# Bordetella pertussis BP1257 (Membrane protein)

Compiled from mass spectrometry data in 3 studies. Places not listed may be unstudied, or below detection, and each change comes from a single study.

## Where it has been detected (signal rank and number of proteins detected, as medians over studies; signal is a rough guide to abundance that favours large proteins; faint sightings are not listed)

- cultured cells  no. 1200 of 1900 (2 studies, 1000 to 1300)

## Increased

- Bordetella pertussis Tohama I cultured in Steiner-Scholte medium | hfq deletion vs wild type, both in iron-depleted medium | quantified only in hfq mutant iron-depleted (n=4)

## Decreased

- Bordetella pertussis Tohama I cultured in Steiner-Scholte medium | iron-depleted vs iron-replete medium, wild type | quantified only in WT iron-replete (n=4)